**Mus musculus Aatk (Serine/threonine-protein kinase LMTK1) [Q80YE4]**

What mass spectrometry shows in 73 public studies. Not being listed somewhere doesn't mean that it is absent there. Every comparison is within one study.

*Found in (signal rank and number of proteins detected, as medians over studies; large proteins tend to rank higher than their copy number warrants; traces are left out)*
  hippocampal neurons [rank 1500 of 8000 (1 study)]
  kidney glomerulus [rank 1900 of 8800 (1 study)]
  sciatic nerve [rank 2100 of 6400 (5 studies, 380 to 4100)]
  lung neutrophils [rank 1700 of 4200 (1 study)]
  mast cells [rank 2300 of 6600 (1 study)]
  cerebellum [rank 2500 of 6300 (2 studies, 2000 to 3000)]
  dorsal root ganglion [rank 3100 of 7900 (3 studies, 1200 to 3400)]
  bone marrow neutrophils [rank 2400 of 4100 (2 studies, 2200 to 2600)]
  blood myeloid cells [rank 2900 of 6000 (1 study)]
  spinal cord [rank 3200 of 6900 (1 study)]
  thalamus [rank 3600 of 8800 (1 study)]
  dentate gyrus [rank 2700 of 4700 (1 study)]
  hypothalamus [rank 3300 of 7100 (3 studies, 3200 to 4000)]
  striatum [rank 3800 of 8800 (1 study)]
  AML cells [rank 3400 of 5600 (1 study)]
  hippocampus [rank 3700 of 6600 (9 studies, middle half 3500 to 4400)]
  brain [rank 3800 of 6900 (13 studies, middle half 3100 to 4700)]
  splenic red pulp macrophages [rank 3700 of 6400 (1 study)]
  cerebral cortex [rank 3900 of 6900 (4 studies, 3300 to 4400)]
  bone marrow inflammatory monocytes [rank 3900 of 6700 (1 study)]
  neural retina [rank 3600 of 5300 (1 study)]
  peritoneal macrophages [rank 4100 of 6800 (1 study)]
  pelvis [rank 3900 of 6100 (1 study)]
  astrocytes [rank 3900 of 6100 (1 study)]
  prefrontal cortex [rank 3900 of 6200 (1 study)]
  cortical neurons [rank 4600 of 8600 (1 study)]
  femur [rank 4200 of 6200 (1 study)]
  IMG microglial cells [rank 4800 of 7700 (2 studies, 4400 to 5100)]
  forearm bone [rank 4300 of 6400 (1 study)]
  bone marrow-derived macrophages [rank 5000 of 8000 (2 studies, 4400 to 5600)]
  retina [rank 4900 of 7500 (2 studies, 4700 to 5200)]
  primary neurons [rank 6200 of 9200 (1 study)]
  liver [rank 7100 of 11000 (1 study)]

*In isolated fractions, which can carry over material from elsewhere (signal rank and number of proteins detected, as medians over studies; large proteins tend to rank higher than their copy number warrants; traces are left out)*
  bone marrow-derived dendritic cells, phagosomes [rank 650 of 2300 (1 study)]

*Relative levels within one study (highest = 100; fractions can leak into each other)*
  brain 100, liver 38, kidney 22
  sciatic nerve 100, dorsal root ganglion 48, dorsal spinal cord 27

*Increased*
  4 weeks vs 1 week of age — brain of C57BL/6J mice — 1.7-fold (n=9)
  Tmed6 knockdown vs control — mouse MIN6 pancreatic beta-cells — 2.1-fold (n=4)

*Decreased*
  GATA-2 -77 enhancer mutant vs wild type — FACS-sorted blood progenitor cells from mice — 3.1-fold (n=3)
  LPS (24 h) vs untreated, in wild type cells — immortalized adult-derived mouse microglial (IMG) cells — 2.3-fold (n=3)
  LPS (24 h) vs untreated, in Kdm5b knockout cells — immortalized adult-derived mouse microglial (IMG) cells — 2-fold (n=3)

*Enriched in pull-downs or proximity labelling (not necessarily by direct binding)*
  astrocyte TurboID pull-down vs tdTomato control pull-down, both PBS-injected — streptavidin pull-downs of biotinylated proteins from cortex of adult mice with astrocyte-specific AAV expression — 3.6-fold (n=3)
  TH-Cre;Rosa26-TurboID biotinylated-protein pull-down vs wild-type without TurboID — streptavidin pull-downs from brainstem of adult mice — 2.6-fold (n=3)
  PSD95 turboID vs no turboID — streptavidin pull-downs of biotinylated proteins from mouse cortical neurons — 2.6-fold (n=2)
  PSD-targeted TurboID vs no TurboID — streptavidin pull-downs from somatosensory cortex of Tlx3-Cre mice (layer 5 IT neurons) — quantified only in Tlx3 PSD (n=2)
  PSD-targeted TurboID vs no TurboID — streptavidin pull-downs from somatosensory cortex of Sim1-Cre mice (layer 5 PT neurons) — quantified only in Sim1 PSD (n=2)
  Anxa1-Cre APEX2 pull-down vs Cre-negative control, Lrrk2 G2019S vehicle — streptavidin pull-downs of APEX2-biotinylated proteins from the striatum of adult mice with Anxa1-Cre-targeted dopamine axons — 9.5-fold (n=3)

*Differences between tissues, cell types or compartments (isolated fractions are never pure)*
  dorsal spinal cord vs dorsal root ganglia — Mus musculus — 1.8-fold lower (n=6)
  kidney vs brain — Mus musculus — 4.5-fold lower (n=2)
  liver vs brain — Mus musculus — 2.6-fold lower (n=2)

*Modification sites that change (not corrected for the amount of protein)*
  S1264 phosphorylation (Q80YE4): insulin (100 nM, 10 min) vs no insulin, in control cells — mouse 3T3-L1 adipocytes differentiated in culture — quantified only in control insulin (n=6)
  S1264 phosphorylation (Q80YE4): insulin (100 nM, 10 min) vs no insulin, in MPQ-treated cells — mouse 3T3-L1 adipocytes differentiated in culture — quantified only in MPQ insulin (n=4)
  S1277 phosphorylation (Q80YE4): pilocarpine-induced status epilepticus vs mock treatment, both 4 h after, diazepam given to both — hippocampus of adult male C57BL/6N mice — 1.6-fold higher (n=4)
  S516 phosphorylation (Q80YE4): TrkC D240A;D242A knock-in vs wild type — cortex of 4-6 week-old mice — 1.4-fold lower (n=4)